Glycine max GLYMA_05G163400 Lipase_GDSL domain-containing protein

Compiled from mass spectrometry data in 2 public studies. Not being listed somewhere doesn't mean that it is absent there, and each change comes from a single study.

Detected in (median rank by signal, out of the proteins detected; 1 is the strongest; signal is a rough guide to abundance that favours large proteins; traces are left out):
leaf: #2100 of 7200 (1 study)
root: #3200 of 5500 (1 study)

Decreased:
flooding (2 days) vs non-flooded, in mutant line, in roots including hypocotyl of 4-day-old soybean seedlings, flooding-tolerant mutant line: 1.7x (n=3)